## Candida albicans CCT3, T-complex protein 1 subunit gamma [Q5AK16]

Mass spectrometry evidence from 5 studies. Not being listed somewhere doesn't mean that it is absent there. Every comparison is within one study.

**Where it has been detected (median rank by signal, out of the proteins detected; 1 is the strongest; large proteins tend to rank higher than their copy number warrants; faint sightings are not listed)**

cultured cells | #390 of 3600 (3 studies, 330 to 590)
bone marrow-derived macrophages (Mus musculus with Candida albicans) | #1800 of 9300 (1 study)

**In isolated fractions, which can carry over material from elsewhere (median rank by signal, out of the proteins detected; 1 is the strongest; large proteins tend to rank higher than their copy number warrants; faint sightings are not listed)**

cultured cells, mitochondria | #520 of 2000 (1 study)